Protein content of anti-HER2 CAR macrophages from human blood after co-culture with breast cancer cells

Macrophages were grown from human blood monocytes with M-CSF and engineered with an adenoviral vector to express a chimeric antigen receptor (CAR) that recognises HER2 through trastuzumab-derived binding domains and signals through the CD3 zeta chain to trigger phagocytosis. These CAR macrophages received a control siRNA, were co-cultured for 24 hours with the HER2-positive breast cancer line AU565, and were then recovered by fluorescence-activated cell sorting for whole-cell proteomics. They are the control counterpart to CAR macrophages in which furin, a proprotein convertase, was knocked down.

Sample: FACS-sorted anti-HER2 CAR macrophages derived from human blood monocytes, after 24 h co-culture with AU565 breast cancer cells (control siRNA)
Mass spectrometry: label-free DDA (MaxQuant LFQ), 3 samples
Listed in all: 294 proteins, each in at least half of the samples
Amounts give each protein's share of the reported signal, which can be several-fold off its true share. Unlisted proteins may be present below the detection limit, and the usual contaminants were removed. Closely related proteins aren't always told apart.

Actin, cytoplasmic 1 (ACTB): 17%; Vimentin (VIM): 8.9%; Gelsolin (GSN): 4.5%; Pyruvate kinase PKM (PKM): 2.2%; Plastin-2 (LCP1): 1.7%; Annexin A2 (ANXA2/ANXA2P2): 1.6%; T-complex protein 1 subunit theta (CCT8): 1.3%, detected in 2 of 3; Filamin-A (FLNA): 1.2%; Peroxiredoxin-1 (PRDX1): 1.2%; Glyceraldehyde-3-phosphate dehydrogenase (GAPDH): 1%; Histone H4 (H4C1): 1%; Alpha-enolase (ENO1): 0.89%; Heat shock protein HSP 90-alpha (HSP90AA1): 0.87%; Superoxide dismutase [Mn], mitochondrial (SOD2): 0.86%; Fibronectin (FN1): 0.85%; Tryptophan--tRNA ligase, cytoplasmic (WARS1): 0.79%; Tubulin alpha-1B chain (TUBA1B): 0.78%; Fructose-bisphosphate aldolase A (ALDOA): 0.78%; Heat shock cognate 71 kDa protein (HSPA8): 0.75%; Macrophage-capping protein (CAPG): 0.7%; Protein disulfide-isomerase (P4HB): 0.7%; Annexin A5 (ANXA5): 0.7%; Calreticulin (CALR): 0.68%; Cofilin-1 (CFL1): 0.67%.
14-3-3 protein zeta/delta (YWHAZ): 0.67%; Histone H3-7 (H3-7): 0.64%; 6-phosphogluconate dehydrogenase, decarboxylating (PGD): 0.63%; Thymidine phosphorylase (TYMP): 0.61%; Protein S100-A9 (S100A9): 0.6%; Protein S100-A8 (S100A8): 0.53%; Prelamin-A/C (LMNA): 0.52%; Tubulin beta-4B chain (TUBB4B): 0.5%; Elongation factor 1-alpha 1 (EEF1A1/EEF1A1P5): 0.5%; ATP synthase F(1) complex subunit alpha, mitochondrial (ATP5F1A): 0.5%; ATP synthase F(1) complex subunit beta, mitochondrial (ATP5F1B): 0.47%; Glucose-6-phosphate 1-dehydrogenase (G6PD): 0.47%; Protein S100-A11 (S100A11): 0.45%; Phosphoglycerate kinase 1 (PGK1): 0.44%; Moesin (MSN): 0.43%; Endoplasmin (HSP90B1): 0.42%; Endoplasmic reticulum chaperone BiP (HSPA5): 0.41%; Annexin A1 (ANXA1): 0.41%; Apolipoprotein E (APOE): 0.4%; Histone H2A type 1-C (H2AC6/H2AC25/H2AC4/…): 0.39%; Protein disulfide-isomerase A3 (PDIA3): 0.38%; Signal transducer and activator of transcription 1-alpha/beta (STAT1): 0.37%; Phosphoglycerate mutase 1 (PGAM1): 0.36%; Cathepsin B (CTSB): 0.35%.
14-3-3 protein epsilon (YWHAE): 0.35%; Protein-glutamine gamma-glutamyltransferase 2 (TGM2): 0.34%; ADP/ATP translocase 2 (SLC25A5): 0.34%; Talin-1 (TLN1): 0.33%; Fructose-1,6-bisphosphatase 1 (FBP1): 0.33%; Insulin-like growth factor-binding protein 2 (IGFBP2): 0.33%; L-lactate dehydrogenase A chain (LDHA): 0.32%; V-type proton ATPase catalytic subunit A (ATP6V1A): 0.31%; Hexokinase-3 (HK3): 0.29%; Myosin-9 (MYH9): 0.29%; Sulfide:quinone oxidoreductase, mitochondrial (SQOR): 0.28%; Triosephosphate isomerase (TPI1): 0.27%; Stress-70 protein, mitochondrial (HSPA9): 0.27%; Transaldolase (TALDO1): 0.26%; Heat shock protein HSP 90-beta (HSP90AB1): 0.26%; L-lactate dehydrogenase B chain (LDHB): 0.26%; Elongation factor 2 (EEF2): 0.26%; Adenylyl cyclase-associated protein 1 (CAP1): 0.25%; Adenosylhomocysteinase (AHCY): 0.25%; Transketolase (TKT): 0.25%; Calmodulin-3 (CALM3/CALM2/CALM1): 0.25%; Alpha-actinin-1 (ACTN1): 0.25%; Transgelin-2 (TAGLN2): 0.25%; Actin-related protein 2/3 complex subunit 2 (ARPC2): 0.24%.
Vinculin (VCL): 0.24%; Ras-related C3 botulinum toxin substrate 2 (RAC2): 0.23%; HLA class I histocompatibility antigen, A alpha chain (HLA-A): 0.22%; Tropomyosin alpha-3 chain (TPM3): 0.22%; General vesicular transport factor p115 (USO1): 0.22%, detected in 2 of 3; Cathepsin D (CTSD): 0.22%; Actin-related protein 3 (ACTR3): 0.21%; Prosaposin (PSAP): 0.21%; Cytosol aminopeptidase (LAP3): 0.21%; Malate dehydrogenase, mitochondrial (MDH2): 0.19%; Clathrin heavy chain 1 (CLTC): 0.19%; Collagen alpha-1(I) chain (COL1A1): 0.19%; Histone H2B type 1-L (H2BC13/H2BC14/H2BC15/…): 0.19%; Tubulin beta chain (TUBB): 0.19%; Histone H1.2 (H1-2): 0.19%; EGF-containing fibulin-like extracellular matrix protein 1 (EFEMP1): 0.18%; Glutathione S-transferase omega-1 (GSTO1): 0.17%; Nicotinamide phosphoribosyltransferase (NAMPT): 0.17%, detected in 2 of 3; V-type proton ATPase subunit B, brain isoform (ATP6V1B2): 0.17%; Tropomyosin alpha-4 chain (TPM4): 0.17%; Rab GDP dissociation inhibitor beta (GDI2): 0.16%; Profilin-1 (PFN1): 0.16%; Aldo-keto reductase family 1 member A1 (AKR1A1): 0.16%; Collagen alpha-1(III) chain (COL3A1): 0.16%.
Isocitrate dehydrogenase [NADP] cytoplasmic (IDH1): 0.16%; Carbonic anhydrase 2 (CA2): 0.15%; Rho GDP-dissociation inhibitor 2 (ARHGDIB): 0.15%, detected in 2 of 3; Peptidyl-prolyl cis-trans isomerase A (PPIA): 0.14%; F-actin-capping protein subunit beta (CAPZB): 0.14%; B-cell receptor-associated protein 31 (BCAP31): 0.14%; Chloride intracellular channel protein 1 (CLIC1): 0.14%; Galectin-1 (LGALS1): 0.14%; 14-3-3 protein beta/alpha (YWHAB): 0.14%; Lymphocyte-specific protein 1 (LSP1): 0.13%; Synaptic vesicle membrane protein VAT-1 homolog (VAT1): 0.13%; Major vault protein (MVP): 0.13%; 60 kDa heat shock protein, mitochondrial (HSPD1): 0.13%; Fatty acid-binding protein 5 (FABP5): 0.13%; Aconitate hydratase, mitochondrial (ACO2): 0.13%; Heterogeneous nuclear ribonucleoproteins A2/B1 (HNRNPA2B1): 0.13%; Actin-related protein 2/3 complex subunit 1B (ARPC1B): 0.12%; HLA class II histocompatibility antigen, DRB1 beta chain (HLA-DRB1): 0.12%; Guanine nucleotide-binding protein G(i) subunit alpha-2 (GNAI2): 0.12%; Tapasin (TAPBP): 0.12%; Coactosin-like protein (COTL1): 0.12%; Leukotriene A-4 hydrolase (LTA4H): 0.12%; Neutral cholesterol ester hydrolase 1 (NCEH1): 0.11%; Myosin light polypeptide 6 (MYL6): 0.11%.
Malate dehydrogenase, cytoplasmic (MDH1): 0.11%; Plectin (PLEC): 0.11%; Calnexin (CANX): 0.11%; Dihydrolipoyl dehydrogenase, mitochondrial (DLD): 0.11%; Ubiquitin-ribosomal protein eS31 fusion protein (RPS27A/UBA52/UBB/…): 0.11%; Thrombospondin-4 (THBS4): 0.1%, detected in 2 of 3; LIM and SH3 domain protein 1 (LASP1): 0.1%; Transitional endoplasmic reticulum ATPase (VCP): 0.1%; 14-3-3 protein gamma (YWHAG): 0.1%; Proteasome activator complex subunit 2 (PSME2): 0.1%; Actin-related protein 2/3 complex subunit 4 (ARPC4): 0.1%; UTP--glucose-1-phosphate uridylyltransferase (UGP2): 0.1%; Reticulon-4 (RTN4): 0.099%; Citrate synthase, mitochondrial (CS): 0.097%; Peroxiredoxin-6 (PRDX6): 0.095%; Small ribosomal subunit protein uS13 (RPS18): 0.091%, detected in 2 of 3; Coagulation factor X (F10): 0.091%; Ras-related protein Rab-11B (RAB11B/RAB11A): 0.089%; Galectin-3 (LGALS3): 0.089%, detected in 2 of 3; Neuroblast differentiation-associated protein AHNAK (AHNAK): 0.089%, detected in 2 of 3; Ribonuclease inhibitor (RNH1): 0.088%; Sodium/potassium-transporting ATPase subunit alpha-1 (ATP1A1): 0.088%; ADP-ribosylation factor 3 (ARF3/ARF1): 0.088%; Cartilage oligomeric matrix protein (COMP): 0.087%, detected in 2 of 3.
Long-chain-fatty-acid--CoA ligase 1 (ACSL1): 0.086%; F-actin-capping protein subunit alpha-1 (CAPZA1): 0.086%; Actin-related protein 2/3 complex subunit 3 (ARPC3): 0.085%; Cathepsin S (CTSS): 0.085%; Cytochrome c oxidase subunit 2 (MT-CO2): 0.083%; Heat shock 70 kDa protein 1A (HSPA1A/HSPA1B): 0.079%, detected in 2 of 3; Alpha-actinin-4 (ACTN4): 0.079%; Thioredoxin (TXN): 0.078%; Heterogeneous nuclear ribonucleoprotein K (HNRNPK): 0.077%; Fermitin family homolog 3 (FERMT3): 0.077%; Actin-related protein 2 (ACTR2): 0.076%; Kynureninase (KYNU): 0.076%; Apolipoprotein L2 (APOL2): 0.075%; Glucose-6-phosphate isomerase (GPI): 0.074%, detected in 2 of 3; Ras-related protein Rab-10 (RAB10): 0.071%, detected in 2 of 3; Myoferlin (MYOF): 0.07%; Aldehyde dehydrogenase, mitochondrial (ALDH2): 0.07%; Isocitrate dehydrogenase [NADP], mitochondrial (IDH2): 0.069%, detected in 2 of 3; Small ribosomal subunit protein uS10 (RPS20): 0.069%; 2,4-dienoyl-CoA reductase [(3E)-enoyl-CoA-producing], mitochondrial (DECR1): 0.068%; Neutrophil cytosol factor 2 (NCF2): 0.068%, detected in 2 of 3; Integrin beta-2 (ITGB2): 0.067%; Fibromodulin (FMOD): 0.066%, detected in 2 of 3; Large ribosomal subunit protein eL18 (RPL18): 0.065%.
Cytosolic non-specific dipeptidase (CNDP2): 0.064%, detected in 2 of 3; Coronin-1A (CORO1A): 0.064%; Vesicle-trafficking protein SEC22b (SEC22B): 0.062%; Guanine nucleotide-binding protein G(I)/G(S)/G(T) subunit beta-1 (GNB1): 0.062%; Ubiquitin-like modifier-activating enzyme 1 (UBA1): 0.061%; Proteasome activator complex subunit 1 (PSME1): 0.061%; Ras-related protein Rab-5C (RAB5C): 0.061%; Solute carrier family 25 member 3 (SLC25A3): 0.061%; Tubulin alpha-4A chain (TUBA4A): 0.06%; Elongation factor Tu, mitochondrial (TUFM): 0.06%; Cystatin-B (CSTB): 0.059%, detected in 2 of 3; Thioredoxin-dependent peroxide reductase, mitochondrial (PRDX3): 0.059%, detected in 2 of 3; Dihydropyrimidinase-related protein 2 (DPYSL2): 0.057%; Ras-related protein Rap-1b (RAP1B/RAP1BL): 0.056%; WD repeat-containing protein 1 (WDR1): 0.056%, detected in 2 of 3; Glucosidase 2 subunit beta (PRKCSH): 0.056%; Rho GDP-dissociation inhibitor 1 (ARHGDIA): 0.056%, detected in 2 of 3; Indoleamine 2,3-dioxygenase 1 (IDO1): 0.056%, detected in 2 of 3; Large ribosomal subunit protein uL10 (RPLP0/RPLP0P6): 0.055%; Coronin-1B (CORO1B): 0.054%; Guanylate-binding protein 1 (GBP1): 0.054%, detected in 2 of 3; Cation-independent mannose-6-phosphate receptor (IGF2R): 0.053%, detected in 2 of 3; Ras-related protein Rab-7a (RAB7A): 0.053%; Cytochrome b-c1 complex subunit 1, mitochondrial (UQCRC1): 0.052%, detected in 2 of 3.
HLA class I histocompatibility antigen, B alpha chain (HLA-B): 0.052%, detected in 2 of 3; HLA class II histocompatibility antigen, DR alpha chain (HLA-DRA): 0.052%, detected in 2 of 3; Myosin regulatory light chain 12A (MYL12A/MYL12B/MYL9): 0.051%, detected in 2 of 3; Ras-related protein Rab-1B (RAB1B/RAB1C): 0.051%; Small ribosomal subunit protein uS11 (RPS14): 0.051%, detected in 2 of 3; Ubiquitin-conjugating enzyme E2 N (UBE2N): 0.05%; GTP-binding nuclear protein Ran (RAN): 0.05%; Aminopeptidase N (ANPEP): 0.05%, detected in 2 of 3; Y-box-binding protein 1 (YBX1): 0.049%, detected in 2 of 3; Trifunctional enzyme subunit alpha, mitochondrial (HADHA): 0.049%, detected in 2 of 3; Interleukin-1 receptor accessory protein (IL1RAP): 0.048%, detected in 2 of 3; Zyxin (ZYX): 0.047%, detected in 2 of 3; Glutathione reductase, mitochondrial (GSR): 0.047%; Adipocyte plasma membrane-associated protein (APMAP): 0.046%, detected in 2 of 3; V-type proton ATPase 116 kDa subunit a 3 (TCIRG1): 0.046%, detected in 2 of 3; Large ribosomal subunit protein uL30 (RPL7): 0.046%; Phosphatidylethanolamine-binding protein 1 (PEBP1): 0.045%, detected in 2 of 3; Catalase (CAT): 0.044%, detected in 2 of 3; Transforming growth factor-beta-induced protein ig-h3 (TGFBI): 0.044%, detected in 2 of 3; Small ribosomal subunit protein uS2B (RPSA2/RPSA): 0.044%; Hsc70-interacting protein (ST13/ST13P4/ST13P5): 0.043%; 4-trimethylaminobutyraldehyde dehydrogenase (ALDH9A1): 0.042%; Elongation factor 1-gamma (EEF1G): 0.042%; Golgi membrane protein 1 (GOLM1): 0.042%.
V-type proton ATPase subunit E 1 (ATP6V1E1): 0.042%, detected in 2 of 3; Annexin A4 (ANXA4): 0.04%; Protein disulfide-isomerase A6 (PDIA6): 0.04%; Glutamate dehydrogenase 1, mitochondrial (GLUD1/GLUD2): 0.04%, detected in 2 of 3; Beta-2-microglobulin (B2M): 0.04%; Phosphoenolpyruvate carboxykinase [GTP], mitochondrial (PCK2): 0.039%; Non-selective voltage-gated ion channel VDAC2 (VDAC2): 0.039%; Cytoplasmic dynein 1 heavy chain 1 (DYNC1H1): 0.039%, detected in 2 of 3; Guanylate-binding protein 5 (GBP5): 0.038%, detected in 2 of 3; Glutathione peroxidase 1 (GPX1): 0.037%, detected in 2 of 3; Antigen peptide transporter 1 (TAP1): 0.036%; Hexokinase-1 (HK1): 0.036%; Aldehyde dehydrogenase 1A1 (ALDH1A1): 0.035%; Flavin reductase (NADPH) (BLVRB): 0.034%, detected in 2 of 3; Actin-related protein 2/3 complex subunit 5 (ARPC5): 0.034%, detected in 2 of 3; N-acetyl-D-glucosamine kinase (NAGK): 0.034%, detected in 2 of 3; C-1-tetrahydrofolate synthase, cytoplasmic (MTHFD1): 0.033%; Endoplasmic reticulum resident protein 44 (ERP44): 0.033%; Intercellular adhesion molecule 1 (ICAM1): 0.032%; T-complex protein 1 subunit alpha (TCP1): 0.032%; Large ribosomal subunit protein uL4 (RPL4): 0.032%, detected in 2 of 3; Thioredoxin reductase 1, cytoplasmic (TXNRD1): 0.032%, detected in 2 of 3; Staphylococcal nuclease domain-containing protein 1 (SND1): 0.031%, detected in 2 of 3; Cytochrome c oxidase subunit 4 isoform 1, mitochondrial (COX4I1): 0.031%, detected in 2 of 3.
Neutrophil cytosol factor 1 (NCF1/NCF1B/NCF1C): 0.031%; PRA1 family protein 3 (ARL6IP5): 0.031%, detected in 2 of 3; Leukocyte elastase inhibitor (SERPINB1): 0.03%; Tyrosine-protein phosphatase non-receptor type 6 (PTPN6): 0.029%, detected in 2 of 3; Antigen peptide transporter 2 (TAP2): 0.029%, detected in 2 of 3; Trifunctional enzyme subunit beta, mitochondrial (HADHB): 0.029%, detected in 2 of 3; Eukaryotic initiation factor 4A-I (EIF4A1): 0.029%; 5'-3' exonuclease PLD3 (PLD3): 0.029%; Endoplasmic reticulum resident protein 29 (ERP29): 0.028%; Proteasome subunit beta type-4 (PSMB4): 0.028%, detected in 2 of 3; Twinfilin-2 (TWF2): 0.028%, detected in 2 of 3; Stress-induced-phosphoprotein 1 (STIP1): 0.027%, detected in 2 of 3; SPARC (SPARC): 0.027%, detected in 2 of 3; Neutral alpha-glucosidase AB (GANAB): 0.027%, detected in 2 of 3; Glutamate--cysteine ligase catalytic subunit (GCLC): 0.026%; ADP-ribosylation factor 4 (ARF4): 0.026%, detected in 2 of 3; Lysosome membrane protein 2 (SCARB2): 0.025%, detected in 2 of 3; Vacuolar protein sorting-associated protein 35 (VPS35): 0.025%, detected in 2 of 3; Signal peptide peptidase (HM13): 0.025%, detected in 2 of 3; Lysosome-associated membrane glycoprotein 1 (LAMP1): 0.024%, detected in 2 of 3; Programmed cell death 6-interacting protein (PDCD6IP): 0.024%, detected in 2 of 3; Acidic leucine-rich nuclear phosphoprotein 32 family member A (ANP32A): 0.024%, detected in 2 of 3; Small ribosomal subunit protein uS3 (RPS3): 0.023%, detected in 2 of 3; Coronin-1C (CORO1C): 0.023%, detected in 2 of 3.
Large ribosomal subunit protein P2 (RPLP2): 0.023%, detected in 2 of 3; Galactose mutarotase (GALM): 0.023%, detected in 2 of 3; Hepatocyte growth factor-like protein (MST1/MST1L): 0.022%, detected in 2 of 3; Pleckstrin homology domain-containing family O member 2 (PLEKHO2): 0.022%, detected in 2 of 3; Fumarate hydratase, mitochondrial (FH): 0.022%, detected in 2 of 3; Fructose-bisphosphate aldolase C (ALDOC): 0.021%; Heterogeneous nuclear ribonucleoprotein D0 (HNRNPD): 0.021%, detected in 2 of 3; Amino acid transporter heavy chain SLC3A2 (SLC3A2): 0.02%; Betaine--homocysteine S-methyltransferase 1 (BHMT/BHMT2): 0.02%, detected in 2 of 3; Receptor-type tyrosine-protein phosphatase C (PTPRC): 0.02%; Small ribosomal subunit protein RACK1 (RACK1): 0.019%, detected in 2 of 3; Calpain-1 catalytic subunit (CAPN1): 0.019%, detected in 2 of 3; V-type proton ATPase subunit G 1 (ATP6V1G1): 0.019%, detected in 2 of 3; Mimecan (OGN): 0.019%, detected in 2 of 3; Proteasome subunit alpha type-7 (PSMA7/PSMA8): 0.018%, detected in 2 of 3; Apolipoprotein B receptor (APOBR): 0.018%, detected in 2 of 3; Vacuolar protein sorting-associated protein 26A (VPS26A): 0.018%, detected in 2 of 3; NAD(P) transhydrogenase, mitochondrial (NNT): 0.018%, detected in 2 of 3; Large ribosomal subunit protein uL5 (RPL11): 0.017%; Proteasome subunit alpha type-4 (PSMA4): 0.016%, detected in 2 of 3; Small ribosomal subunit protein uS9 (RPS16): 0.015%, detected in 2 of 3; Ras GTPase-activating-like protein IQGAP1 (IQGAP1): 0.012%, detected in 2 of 3; Annexin A6 (ANXA6): 0.012%, detected in 2 of 3; D-3-phosphoglycerate dehydrogenase (PHGDH): 0.011%, detected in 2 of 3.
MICOS complex subunit MIC60 (IMMT): 0.011%, detected in 2 of 3; Proteasome subunit beta type-1 (PSMB1): 0.011%, detected in 2 of 3; ATP synthase peripheral stalk subunit OSCP, mitochondrial (ATP5PO): 0.01%, detected in 2 of 3; Acyl-coenzyme A thioesterase 9, mitochondrial (ACOT9): 0.0098%, detected in 2 of 3; Cation-dependent mannose-6-phosphate receptor (M6PR): 0.0096%, detected in 2 of 3; Coatomer subunit beta (COPB1): 0.009%, detected in 2 of 3.

Actin, vimentin, gelsolin, pyruvate kinase and L-plastin lead the list, together with macrophage-associated proteins such as macrophage-capping protein (CAPG), S100A8 and S100A9, apolipoprotein E and thymidine phosphorylase. Interferon-inducible proteins such as tryptophan-tRNA ligase (WARS1) and STAT1 are also prominent, consistent with activated macrophages. The cells were sorted from a co-culture, so a contribution from tumour cells or culture medium cannot be excluded.